# Glycine max I1M6M4, peptidylprolyl isomerase

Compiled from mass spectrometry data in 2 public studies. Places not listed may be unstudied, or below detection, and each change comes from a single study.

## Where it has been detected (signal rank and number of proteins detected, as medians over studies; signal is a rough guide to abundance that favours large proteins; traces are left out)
  leaf — #550 of 1800 (1 study)
  alternative protein food — #2400 of 4300 (1 study)

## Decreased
  low phosphate vs high phosphate — first trifoliate leaves of soybean (Williams 82) seedlings grown hydroponically — 1.6x (n=3)